Rattus norvegicus Tns4 – Tensin-4

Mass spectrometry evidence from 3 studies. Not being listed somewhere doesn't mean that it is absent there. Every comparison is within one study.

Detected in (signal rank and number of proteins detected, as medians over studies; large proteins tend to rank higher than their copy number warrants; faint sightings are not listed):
* cardiomyocytes | no. 1000 of 1500 (1 study)
* submandibular gland | no. 3000 of 4700 (1 study)

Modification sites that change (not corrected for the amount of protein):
* S429 phosphorylation (Q4V8I3): kidney of Wistar rats | cyclosporine A (3 days) vs saline vehicle | 1.8× higher (n=4)